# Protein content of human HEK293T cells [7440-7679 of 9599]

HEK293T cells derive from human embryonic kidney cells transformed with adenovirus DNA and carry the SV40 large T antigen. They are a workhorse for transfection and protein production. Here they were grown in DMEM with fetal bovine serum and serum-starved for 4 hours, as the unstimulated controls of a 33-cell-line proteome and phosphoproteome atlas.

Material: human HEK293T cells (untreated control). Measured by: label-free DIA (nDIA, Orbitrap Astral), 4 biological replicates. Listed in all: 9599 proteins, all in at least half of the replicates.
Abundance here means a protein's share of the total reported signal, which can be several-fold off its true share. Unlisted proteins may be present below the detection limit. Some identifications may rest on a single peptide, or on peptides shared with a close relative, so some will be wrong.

  SLC25A52 Mitochondrial nicotinamide adenine dinucleotide transporter SLC25A52 [Q3SY17] [5.6 ppm]
  SENP7 Sentrin-specific protease 7 [Q9BQF6] [5.6 ppm]
  STYX Serine/threonine/tyrosine-interacting protein [Q8WUJ0] [5.6 ppm]
  ERICH1 Glutamate-rich protein 1 [Q86X53] [5.6 ppm]
  DTWD2 tRNA-uridine aminocarboxypropyltransferase 2 [Q8NBA8] [5.6 ppm]
  D2HGDH D-2-hydroxyglutarate dehydrogenase, mitochondrial [Q8N465] [5.6 ppm]
  TLR6 Toll-like receptor 6 [Q9Y2C9] [5.6 ppm, detected in 3 of 4]
  HIVEP2 Transcription factor HIVEP2 [P31629] [5.6 ppm]
  ZNF92 Zinc finger protein 92 [Q03936] [5.6 ppm]
  AJUBA LIM domain-containing protein ajuba [Q96IF1] [5.6 ppm]
  AP1AR AP-1 complex-associated regulatory protein [Q63HQ0] [5.6 ppm]
  CARD10 Caspase recruitment domain-containing protein 10 [Q9BWT7] [5.6 ppm]
  AMACR Alpha-methylacyl-CoA racemase [Q9UHK6] [5.6 ppm]
  CECR2 Chromatin remodeling regulator CECR2 [Q9BXF3] [5.6 ppm]
  TXNL4B Thioredoxin-like protein 4B [Q9NX01] [5.6 ppm]
  SRSF12 Serine/arginine-rich splicing factor 12 [Q8WXF0] [5.5 ppm]
  NECTIN3 Nectin-3 [Q9NQS3] [5.5 ppm]
  SESTD1 SEC14 domain and spectrin repeat-containing protein 1 [Q86VW0] [5.5 ppm]
  SLC29A3 Equilibrative nucleoside transporter 3 [Q9BZD2] [5.5 ppm]
  UBE3D E3 ubiquitin-protein ligase E3D [Q7Z6J8] [5.5 ppm]
  TNFAIP8L1 Tumor necrosis factor alpha-induced protein 8-like protein 1 [Q8WVP5] [5.5 ppm]
  BST2 Bone marrow stromal antigen 2 [Q10589] [5.5 ppm]
  WDR20 WD repeat-containing protein 20 [Q8TBZ3] [5.5 ppm]
  SPOP Speckle-type POZ protein [O43791] [5.5 ppm]
  ZNF330 Zinc finger protein 330 [Q9Y3S2] [5.5 ppm]
  ATP13A2 Polyamine-transporting ATPase 13A2 [Q9NQ11] [5.5 ppm]
  CERS4 Ceramide synthase 4 [Q9HA82] [5.5 ppm]
  CCNL2 Cyclin-L2 [Q96S94] [5.5 ppm]
  CPEB2 Cytoplasmic polyadenylation element-binding protein 2 [Q7Z5Q1] [5.5 ppm]
  TBC1D25 TBC1 domain family member 25 [Q3MII6] [5.5 ppm]
  SP9 Transcription factor Sp9 [P0CG40] [5.5 ppm]
  TFDP3 Transcription factor Dp family member 3 [Q5H9I0] [5.5 ppm]
  MTRES1 Mitochondrial transcription rescue factor 1 [Q9P0P8] [5.5 ppm]
  MAP3K6 Mitogen-activated protein kinase kinase kinase 6 [O95382] [5.5 ppm]
  LRRC8D Volume-regulated anion channel subunit LRRC8D [Q7L1W4] [5.5 ppm]
  SMTN Smoothelin [P53814] [5.5 ppm]
  CAMK4 Calcium/calmodulin-dependent protein kinase type IV [Q16566] [5.5 ppm]
  PIP5K1C Phosphatidylinositol 4-phosphate 5-kinase type-1 gamma [O60331] [5.5 ppm]
  USP6NL USP6 N-terminal-like protein [Q92738] [5.5 ppm]
  OGFOD2 2-oxoglutarate and iron-dependent oxygenase domain-containing protein 2 [Q6N063] [5.5 ppm]
  SERPINE2 Glia-derived nexin [P07093] [5.5 ppm]
  ARHGAP45 Rho GTPase-activating protein 45 [Q92619] [5.5 ppm]
  DUSP16 Dual specificity protein phosphatase 16 [Q9BY84] [5.5 ppm]
  ZBTB25 Zinc finger and BTB domain-containing protein 25 [P24278] [5.5 ppm]
  SLC16A7 Monocarboxylate transporter 2 [O60669] [5.5 ppm]
  AKAP10 A-kinase anchor protein 10, mitochondrial [O43572] [5.5 ppm]
  SIDT2 SID1 transmembrane family member 2 [Q8NBJ9] [5.5 ppm]
  CCNT2 Cyclin-T2 [O60583] [5.5 ppm]
  BBS5 BBSome complex member BBS5 [Q8N3I7] [5.5 ppm]
  GTF2IRD1 General transcription factor II-I repeat domain-containing protein 1 [Q9UHL9] [5.5 ppm]
  LZTS2 Leucine zipper putative tumor suppressor 2 [Q9BRK4] [5.5 ppm]
  PTCD2 Pentatricopeptide repeat-containing protein 2, mitochondrial [Q8WV60] [5.5 ppm]
  DCAF4 DDB1- and CUL4-associated factor 4 [Q8WV16] [5.5 ppm]
  ZDHHC14 Palmitoyltransferase ZDHHC14 [Q8IZN3] [5.5 ppm]
  FCHSD1 F-BAR and double SH3 domains protein 1 [Q86WN1] [5.5 ppm]
  ING5 Inhibitor of growth protein 5 [Q8WYH8] [5.5 ppm]
  OXLD1 Oxidoreductase-like domain-containing protein 1 [Q5BKU9] [5.5 ppm]
  NFATC3 Nuclear factor of activated T-cells, cytoplasmic 3 [Q12968] [5.5 ppm]
  GAP43 Neuromodulin [P17677] [5.5 ppm]
  CRACD Capping protein-inhibiting regulator of actin dynamics [Q6ZU35] [5.5 ppm]
  CIB1 Calcium and integrin-binding protein 1 [Q99828] [5.4 ppm]
  NACAD NAC-alpha domain-containing protein 1 [O15069] [5.4 ppm]
  PASK PAS domain-containing serine/threonine-protein kinase [Q96RG2] [5.4 ppm]
  RRAGA Ras-related GTP-binding protein A [Q7L523] [5.4 ppm]
  FANCL E3 ubiquitin-protein ligase FANCL [Q9NW38] [5.4 ppm]
  ZNF131 Zinc finger protein 131 [P52739] [5.4 ppm]
  CDC37L1 Hsp90 co-chaperone Cdc37-like 1 [Q7L3B6] [5.4 ppm]
  GTF2H5 General transcription factor IIH subunit 5 [Q6ZYL4] [5.4 ppm]
  RLIM E3 ubiquitin-protein ligase RLIM [Q9NVW2] [5.4 ppm]
  GJC1 Gap junction gamma-1 protein [P36383] [5.4 ppm]
  ZNF740 Zinc finger protein 740 [Q8NDX6] [5.4 ppm]
  ZNF770 Zinc finger protein 770 [Q6IQ21] [5.4 ppm]
  RCAN1 Calcipressin-1 [P53805] [5.4 ppm]
  CLK4 Dual specificity protein kinase CLK4 [Q9HAZ1] [5.4 ppm]
  XPR1 Solute carrier family 53 member 1 [Q9UBH6] [5.4 ppm]
  EPHX2 Bifunctional epoxide hydrolase 2 [P34913] [5.4 ppm]
  ZNF503 Zinc finger protein 503 [Q96F45] [5.4 ppm]
  PDE5A cGMP-specific 3',5'-cyclic phosphodiesterase [O76074] [5.4 ppm]
  CEBPZOS Protein CEBPZOS [A8MTT3] [5.4 ppm]
  CHIC2 Cysteine-rich hydrophobic domain-containing protein 2 [Q9UKJ5] [5.4 ppm]
  PPP1R12B Protein phosphatase 1 regulatory subunit 12B [O60237] [5.4 ppm]
  GLT8D2 Glycosyltransferase 8 domain-containing protein 2 [Q9H1C3] [5.4 ppm]
  TAF1B TATA box-binding protein-associated factor RNA polymerase I subunit B [Q53T94] [5.4 ppm]
  KIF18A Kinesin-like protein KIF18A [Q8NI77] [5.4 ppm]
  VEZT Vezatin [Q9HBM0] [5.4 ppm]
  IPMK Inositol polyphosphate multikinase [Q8NFU5] [5.4 ppm]
  MYL5 Myosin light chain 5 [Q02045] [5.4 ppm]
  EXT1 Exostosin-1 [Q16394] [5.4 ppm]
  MUS81 Structure-specific endonuclease subunit MUS81 [Q96NY9] [5.4 ppm]
  B9D2 B9 domain-containing protein 2 [Q9BPU9] [5.4 ppm]
  DPF1 Zinc finger protein neuro-d4 [Q92782] [5.4 ppm]
  PEX10 Peroxisome biogenesis factor 10 [O60683] [5.4 ppm]
  SLC2A4 Solute carrier family 2, facilitated glucose transporter member 4 [P14672] [5.4 ppm]
  MFHAS1 Malignant fibrous histiocytoma-amplified sequence 1 [Q9Y4C4] [5.4 ppm]
  MARVELD2 MARVEL domain-containing protein 2 [Q8N4S9] [5.4 ppm]
  PKD2 Polycystin-2 [Q13563] [5.4 ppm]
  UBE3B Ubiquitin-protein ligase E3B [Q7Z3V4] [5.4 ppm]
  CLYBL Citramalyl-CoA lyase, mitochondrial [Q8N0X4] [5.4 ppm]
  RIN3 Ras and Rab interactor 3 [Q8TB24] [5.4 ppm]
  DLX5 Homeobox protein DLX-5 [P56178] [5.4 ppm]
  DGKH Diacylglycerol kinase eta [Q86XP1] [5.4 ppm]
  PPM1L Protein phosphatase 1L [Q5SGD2] [5.4 ppm]
  GRAMD1B Protein Aster-B [Q3KR37] [5.3 ppm]
  DEGS1 Sphingolipid delta(4)-desaturase DES1 [O15121] [5.3 ppm]
  IL1RAPL2 X-linked interleukin-1 receptor accessory protein-like 2 [Q9NP60] [5.3 ppm]
  CRYL1 Lambda-crystallin homolog [Q9Y2S2] [5.3 ppm]
  ALG14 UDP-N-acetylglucosamine transferase subunit ALG14 [Q96F25] [5.3 ppm]
  RSPRY1 RING finger and SPRY domain-containing protein 1 [Q96DX4] [5.3 ppm]
  ZNHIT3 Zinc finger HIT domain-containing protein 3 [Q15649] [5.3 ppm]
  QSOX1 Sulfhydryl oxidase 1 [O00391] [5.3 ppm]
  GABPB2 GA-binding protein subunit beta-2 [Q8TAK5] [5.3 ppm]
  NRP2 Neuropilin-2 [O60462] [5.3 ppm]
  CA13 Carbonic anhydrase 13 [Q8N1Q1] [5.3 ppm]
  CCDC8 Coiled-coil domain-containing protein 8 [Q9H0W5] [5.3 ppm]
  BLOC1S6 Biogenesis of lysosome-related organelles complex 1 subunit 6 [Q9UL45] [5.3 ppm]
  STEAP2 Metalloreductase STEAP2 [Q8NFT2] [5.3 ppm]
  NXT1 NTF2-related export protein 1 [Q9UKK6] [5.3 ppm]
  CERCAM Inactive glycosyltransferase 25 family member 3 [Q5T4B2] [5.3 ppm]
  ANTXR1 Anthrax toxin receptor 1 [Q9H6X2] [5.3 ppm]
  EIF4EBP2 Eukaryotic translation initiation factor 4E-binding protein 2 [Q13542] [5.3 ppm]
  RNF146 E3 ubiquitin-protein ligase RNF146 [Q9NTX7] [5.3 ppm]
  DENND3 DENN domain-containing protein 3 [A2RUS2] [5.3 ppm]
  LPIN2 Phosphatidate phosphatase LPIN2 [Q92539] [5.3 ppm]
  SIK2 Serine/threonine-protein kinase SIK2 [Q9H0K1] [5.3 ppm]
  KLHL12 Kelch-like protein 12 [Q53G59] [5.3 ppm]
  ZNF573 Zinc finger protein 573 [Q86YE8] [5.3 ppm]
  C1orf159 Uncharacterized protein C1orf159 [Q96HA4] [5.3 ppm]
  ZNF771 Zinc finger protein 771 [Q7L3S4] [5.3 ppm]
  TBX2 T-box transcription factor TBX2 [Q13207] [5.3 ppm]
  SNRPB Small nuclear ribonucleoprotein-associated proteins B and B' [P14678] [5.3 ppm]
  BBS4 BBSome complex member BBS4 [Q96RK4] [5.3 ppm]
  ADAM22 Disintegrin and metalloproteinase domain-containing protein 22 [Q9P0K1] [5.3 ppm]
  RAP1GAP Rap1 GTPase-activating protein 1 [P47736] [5.3 ppm]
  TEN1 CST complex subunit TEN1 [Q86WV5] [5.3 ppm, detected in 3 of 4]
  KLF16 Krueppel-like factor 16 [Q9BXK1] [5.3 ppm]
  VSNL1 Visinin-like protein 1 [P62760] [5.2 ppm]
  RNPC3 RNA-binding region-containing protein 3 [Q96LT9] [5.2 ppm]
  ADCY6 Adenylate cyclase type 6 [O43306] [5.2 ppm]
  TOPORS E3 ubiquitin-protein ligase Topors [Q9NS56] [5.2 ppm]
  PKNOX2 Homeobox protein PKNOX2 [Q96KN3] [5.2 ppm]
  UBE2E3 Ubiquitin-conjugating enzyme E2 E3 [Q969T4] [5.2 ppm]
  ZXDC Zinc finger protein ZXDC [Q2QGD7] [5.2 ppm]
  SNX14 Sorting nexin-14 [Q9Y5W7] [5.2 ppm]
  SMIM7 Small integral membrane protein 7 [Q9BQ49] [5.2 ppm]
  B4GALT4 Beta-1,4-galactosyltransferase 4 [O60513] [5.2 ppm]
  ZNF697 Zinc finger protein 697 [Q5TEC3] [5.2 ppm]
  FER Tyrosine-protein kinase Fer [P16591] [5.2 ppm]
  TADA2A Transcriptional adapter 2-alpha [O75478] [5.2 ppm]
  SORBS1 Sorbin and SH3 domain-containing protein 1 [Q9BX66] [5.2 ppm]
  AKR1C3 Aldo-keto reductase family 1 member C3 [P42330] [5.2 ppm]
  DZIP3 E3 ubiquitin-protein ligase DZIP3 [Q86Y13] [5.2 ppm]
  ENTR1 Endosome-associated-trafficking regulator 1 [Q96C92] [5.2 ppm]
  RNF187 E3 ubiquitin-protein ligase RNF187 [Q5TA31] [5.2 ppm]
  AP5B1 AP-5 complex subunit beta-1 [Q2VPB7] [5.2 ppm]
  DYRK2 Dual specificity tyrosine-phosphorylation-regulated kinase 2 [Q92630] [5.2 ppm]
  ZNF70 Zinc finger protein 70 [Q9UC06] [5.2 ppm]
  MSL2 E3 ubiquitin-protein ligase MSL2 [Q9HCI7] [5.2 ppm]
  TET1 Methylcytosine dioxygenase TET1 [Q8NFU7] [5.2 ppm]
  KALRN Kalirin [O60229] [5.2 ppm]
  TMEM248 Transmembrane protein 248 [Q9NWD8] [5.2 ppm]
  SMURF2 E3 ubiquitin-protein ligase SMURF2 [Q9HAU4] [5.2 ppm]
  ZSCAN25 Zinc finger and SCAN domain-containing protein 25 [Q6NSZ9] [5.2 ppm]
  EHBP1L1 EH domain-binding protein 1-like protein 1 [Q8N3D4] [5.2 ppm]
  PBLD Phenazine biosynthesis-like domain-containing protein [P30039] [5.2 ppm]
  DNAJB5 DnaJ homolog subfamily B member 5 [O75953] [5.2 ppm]
  ST3GAL1 CMP-N-acetylneuraminate-beta-galactosamide-alpha-2,3-sialyltransferase 1 [Q11201] [5.2 ppm]
  CDK18 Cyclin-dependent kinase 18 [Q07002] [5.1 ppm]
  ARHGAP29 Rho GTPase-activating protein 29 [Q52LW3] [5.1 ppm]
  NEK6 Serine/threonine-protein kinase Nek6 [Q9HC98] [5.1 ppm]
  ZEB2 Zinc finger E-box-binding homeobox 2 [O60315] [5.1 ppm]
  GFOD1 Glucose-fructose oxidoreductase domain-containing protein 1 [Q9NXC2] [5.1 ppm]
  CTDSPL CTD small phosphatase-like protein [O15194] [5.1 ppm]
  CPLX1 Complexin-1 [O14810] [5.1 ppm]
  SIX1 Homeobox protein SIX1 [Q15475] [5.1 ppm]
  PDE8A High affinity cAMP-specific and IBMX-insensitive 3',5'-cyclic phosphodiesterase 8A [O60658] [5.1 ppm]
  EFNB3 Ephrin-B3 [Q15768] [5.1 ppm]
  SENP2 Sentrin-specific protease 2 [Q9HC62] [5.1 ppm]
  ZRANB3 DNA annealing helicase and endonuclease ZRANB3 [Q5FWF4] [5.1 ppm]
  PRDM2 PR domain zinc finger protein 2 [Q13029] [5.1 ppm]
  MYO10 Unconventional myosin-X [Q9HD67] [5.1 ppm]
  MCEE Methylmalonyl-CoA epimerase, mitochondrial [Q96PE7] [5.1 ppm]
  MMP15 Matrix metalloproteinase-15 [P51511] [5.1 ppm]
  PRR11 Proline-rich protein 11 [Q96HE9] [5.1 ppm]
  GPC4 Glypican-4 [O75487] [5.1 ppm]
  MRPL52 Large ribosomal subunit protein mL52 [Q86TS9] [5.1 ppm]
  ZBTB1 Zinc finger and BTB domain-containing protein 1 [Q9Y2K1] [5.1 ppm]
  HABP4 Intracellular hyaluronan-binding protein 4 [Q5JVS0] [5.1 ppm]
  ERCC8 DNA excision repair protein ERCC-8 [Q13216] [5.1 ppm]
  ASXL1 Polycomb group protein ASXL1 [Q8IXJ9] [5.1 ppm]
  TFPT TCF3 fusion partner [P0C1Z6] [5.1 ppm]
  CYB5D2 Neuferricin [Q8WUJ1] [5.1 ppm]
  KCTD16 BTB/POZ domain-containing protein KCTD16 [Q68DU8] [5.1 ppm]
  PCGF3 Polycomb group RING finger protein 3 [Q3KNV8] [5.1 ppm]
  ADAT2 tRNA-specific adenosine deaminase 2 [Q7Z6V5] [5.1 ppm]
  KLHL18 Kelch-like protein 18 [O94889] [5.1 ppm]
  ATXN7 Ataxin-7 [O15265] [5.1 ppm]
  MOB3A MOB kinase activator 3A [Q96BX8] [5.1 ppm]
  TCTN3 Tectonic-3 [Q6NUS6] [5.1 ppm]
  GARRE1 Granule associated Rac and RHOG effector protein 1 [O15063] [5.1 ppm]
  FMNL3 Formin-like protein 3 [Q8IVF7] [5.1 ppm]
  STK17B Serine/threonine-protein kinase 17B [O94768] [5.1 ppm]
  UBOX5 RING finger protein 37 [O94941] [5.1 ppm]
  PRXL2C Peroxiredoxin-like 2C [Q7RTV5] [5.1 ppm]
  KLHDC8A Kelch domain-containing protein 8A [Q8IYD2] [5.1 ppm]
  CASTOR1 Cytosolic arginine sensor for mTORC1 subunit 1 [Q8WTX7] [5.1 ppm]
  EPB41L4B Band 4.1-like protein 4B [Q9H329] [5.1 ppm]
  CKS1B Cyclin-dependent kinases regulatory subunit 1 [P61024] [5.1 ppm]
  MCC Colorectal mutant cancer protein [P23508] [5.1 ppm]
  CEP120 Centrosomal protein of 120 kDa [Q8N960] [5 ppm]
  SLC38A7 Sodium-coupled neutral amino acid transporter 7 [Q9NVC3] [5 ppm]
  KLHDC2 Kelch domain-containing protein 2 [Q9Y2U9] [5 ppm]
  ULK1 Serine/threonine-protein kinase ULK1 [O75385] [5 ppm]
  BICC1 Protein bicaudal C homolog 1 [Q9H694] [5 ppm]
  PRKCQ Protein kinase C theta type [Q04759] [5 ppm]
  STRIP2 Striatin-interacting protein 2 [Q9ULQ0] [5 ppm]
  SLC27A6 Long-chain fatty acid transport protein 6 [Q9Y2P4] [5 ppm]
  TMEM18 Transmembrane protein 18 [Q96B42] [5 ppm]
  SCAMP4 Secretory carrier-associated membrane protein 4 [Q969E2] [5 ppm]
  SDK1 Protein sidekick-1 [Q7Z5N4] [5 ppm]
  PLLP Plasmolipin [Q9Y342] [5 ppm]
  PEX6 Peroxisomal ATPase PEX6 [Q13608] [5 ppm]
  KCTD18 BTB/POZ domain-containing protein KCTD18 [Q6PI47] [5 ppm]
  DNAL4 Dynein axonemal light chain 4 [O96015] [5 ppm]
  RAB39A Ras-related protein Rab-39A [Q14964] [5 ppm]
  PXMP4 Peroxisomal membrane protein 4 [Q9Y6I8] [5 ppm]
  ZC3H3 Zinc finger CCCH domain-containing protein 3 [Q8IXZ2] [5 ppm]
  PRNP Major prion protein [P04156] [5 ppm]
  ZNF121 Zinc finger protein 121 [P58317] [5 ppm]
  TPCN1 Two pore channel protein 1 [Q9ULQ1] [5 ppm]
  TM2D3 TM2 domain-containing protein 3 [Q9BRN9] [5 ppm]
  ABRAXAS1 BRCA1-A complex subunit Abraxas 1 [Q6UWZ7] [5 ppm]
  ZMYND11 Zinc finger MYND domain-containing protein 11 [Q15326] [5 ppm]
  ADIPOR2 Adiponectin receptor protein 2 [Q86V24] [5 ppm]
  MFSD12 Major facilitator superfamily domain-containing protein 12 [Q6NUT3] [5 ppm]
  CACNB3 Voltage-dependent L-type calcium channel subunit beta-3 [P54284] [5 ppm]
  PTPRU Receptor-type tyrosine-protein phosphatase U [Q92729] [5 ppm]
  TMEM231 Transmembrane protein 231 [Q9H6L2] [5 ppm]
  SCLT1 Sodium channel and clathrin linker 1 [Q96NL6] [5 ppm]
  FOXO4 Forkhead box protein O4 [P98177] [5 ppm]
  PGAP1 GPI inositol-deacylase [Q75T13] [5 ppm]